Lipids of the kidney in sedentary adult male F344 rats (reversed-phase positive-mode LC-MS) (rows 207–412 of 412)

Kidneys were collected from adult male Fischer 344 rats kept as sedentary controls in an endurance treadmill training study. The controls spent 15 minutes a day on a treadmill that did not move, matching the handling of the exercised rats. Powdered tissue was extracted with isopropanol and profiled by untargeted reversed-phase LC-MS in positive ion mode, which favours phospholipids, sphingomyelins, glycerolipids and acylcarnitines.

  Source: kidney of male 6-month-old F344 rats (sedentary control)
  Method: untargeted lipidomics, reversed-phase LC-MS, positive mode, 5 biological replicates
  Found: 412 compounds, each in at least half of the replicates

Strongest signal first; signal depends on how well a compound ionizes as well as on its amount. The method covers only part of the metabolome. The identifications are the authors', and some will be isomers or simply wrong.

  PS 40:4
  PA 34:1
  CAR 5:0
  TG 4:0_18:1_18:1
  SM 38:2;O2
  PC O-40:7
  PE 40:5
  Cer 18:1;O2/16:0
  CAR 4:0;OH
  TG 18:1_18:1_18:1
  TG 4:0_18:1_18:2
  PC 39:5
  PE 16:0_20:4
  PC 42:8
  PC 42:5
  PE O-38:5
  PC O-34:0
  TG 10:0_16:0_18:1
  PE O-18:1/22:5
  SM 40:1;O3
  CE 20:4
  TG 55:1
  TG 51:0
  TG 18:0_20:4_22:6
  DG 18:0_18:2
  SM 36:0;O2
  PE O-17:1/20:4
  PI 16:0_20:4
  TG 56:9
  TG 57:3
  DG 18:1_20:4
  LPC 26:0
  PC 38:7
  NAE 18:0
  PC O-40:6
  DG 18:2_18:3
  CAR 14:0
  PC 39:6
  PC 44:8
  PE 38:5
  PC 42:9
  PC 40:2
  TG 54:8
  Cer 18:1;O2/26:0
  TG 58:1
  TG 2:0_16:0_18:2
  SM 39:1;O2
  PE 40:8
  Cer 18:1;O2/24:1
  HexCer 18:0;O3/22:0;O
  SM 37:1;O2
  DG 18:1_18:1
  PC 42:4
  CAR 16:0;OH
  PC 44:4
  PS 40:5
  TG 4:0_16:0_16:1 or TG 2:0_16:0_18:1
  PC 42:6
  LPC 24:0
  PS 18:0_22:6
  SM 44:3;O2
  TG 53:6
  LPC 17:0
  CAR 24:0
  CAR 16:1
  PC O-36:3
  LPE 18:0
  Cer 18:1;O2/23:0
  PE O-18:2/22:4
  PC 40:1
  Sphingosine
  Adenosine
  PC 44:5
  TG 57:2
  CE 22:6
  CAR 22:4
  CAR 20:2
  TG 2:0_18:1_18:2
  PC 42:7
  SM 34:0;O3
  PC O-36:2
  PS 40:6
  PC 35:0
  TG 57:4
  TG 40:1
  TG 52:7
  CAR 12:0
  PC 35:3
  PS 38:3
  PE O-34:1
  PC 37:3
  TG 42:1
  CAR 20:1
  CAR 14:1
  Cer 42:3;O2
  SM 35:0;O2
  HexCer 18:0;O3/24:0
  PE O-18:2/22:5
  SM 44:1;O2
  PS 38:5
  PC O-37:5
  PC 37:1
  SM 32:1;O2
  CAR 6:0
  Cer 18:0;O2/24:0
  LPE 16:0
  TG 4:0_16:0_16:0
  Cer 18:1;O2/25:0
  TG 55:6
  CAR 16:2
  TG 55:7
  HexCer 42:1;O3
  Cer 18:1;O2/26:1
  HexCer 18:1;O2/24:0
  SM 35:2;O2
  PI 18:1_20:4
  PC O-30:0
  LPC 19:0
  LPC 22:6
  TG 58:11
  TG 42:0
  PC 42:2
  LPC 20:0
  CAR 14:2
  TG 57:1
  Cer 18:2;O2/22:0
  TG 49:4
  CAR 18:3
  LPC 20:1
  TG 4:0_14:0_16:0
  CAR 8:0
  PE O-16:1/16:0
  TG 50:6
  PC 40:0
  PC 38:0
  DG 18:2_20:4
  Cer 18:1;O/16:1
  PC 42:3
  PS 18:1_18:1
  SiE 20:4
  TG 16:0_16:0_16:1 or TG 14:0_16:0_18:1
  TG 38:0
  DG 18:0_22:4
  CAR 10:0
  TG 47:3
  CAR 21:2
  PC 36:6
  PC O-33:0
  TG 42:3
  TG 40:0
  TG 46:1
  CAR 17:0
  HexCer 34:1;O2
  PC 42:1
  PI 34:2
  TG 2:0_18:2_18:2
  LPE 18:1
  DG 16:0_16:1
  PE O-18:1/16:0
  HexCer 40:1;O3
  LPC 22:0
  DG 18:0_22:6
  HexCer 18:1;O2/22:0
  CAR 24:1
  HexCer 18:0;O3/24:1
  HexCer 18:1;O2/23:0;O
  PC 39:3
  TG 45:2
  Cer 18:0;O2/16:0
  Phenylalanine
  PE 42:10
  PC 32:3
  PC 46:5
  TG 18:2_18:3_20:5
  PC 31:1
  PE O-18:1/20:1
  PC 41:6
  CAR 12:1
  DG 18:2_18:2
  PI 18:0_22:5
  Cer 18:0;O2/22:0
  PC O-31:0
  LPE O-18:2
  TG 56:8
  HexCer 18:1;O2/22:0;O
  PC 44:12
  Cer 18:2;O2/23:0
  CE 18:2
  LPC 24:1
  PC O-40:4
  PC O-36:0
  TG 2:0_16:1_18:2
  TG 42:5
  TG 50:0
  TG 39:2
  PC 43:4
  PE O-16:1_20:3
  HexCer 36:1;O2
  CE 18:1
  CE 20:5
  Arginine
  PG 36:4
  SHexCer 41:1;O3
  PE O-38:6
  SM 40:0;O3
  PS 36:1